# thiI (Probable tRNA sulfurtransferase), Staphylococcus aureus

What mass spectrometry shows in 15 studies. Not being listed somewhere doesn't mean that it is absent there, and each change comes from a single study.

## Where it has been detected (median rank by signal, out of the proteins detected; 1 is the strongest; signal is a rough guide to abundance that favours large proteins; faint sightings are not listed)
cultured cells — no. 640 of 1500 (13 studies, middle half 510 to 860)

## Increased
Staphylococcus aureus USA300 JE2 strains grown in Mueller-Hinton broth; monensin-resistant mutant 3 vs susceptible parent strain: 2-fold (n=2)
Staphylococcus aureus USA300 JE2 strains grown in Mueller-Hinton broth; monensin-resistant mutant 4 vs susceptible parent strain: 1.3-fold (n=2)
Staphylococcus aureus JE2 (MRSA) cultures grown on agar; growth in milk vs growth on bovine serum: 2.8-fold (n=5)

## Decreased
cells of Staphylococcus aureus USA300 LAC grown in TSB; 6 h vs 3 h of growth: 1.5-fold (n=4)
cells of Staphylococcus aureus USA300 LAC grown in TSB; 16 h vs 3 h of growth: 1.9-fold (n=4)
Staphylococcus aureus JE2 (MRSA) cultures grown on agar; growth on bovine serum vs growth on BHI: 4.5-fold (n=5)
Staphylococcus aureus JE2 (MRSA) cultures grown on agar; growth in milk vs growth on BHI: 1.6-fold (n=5)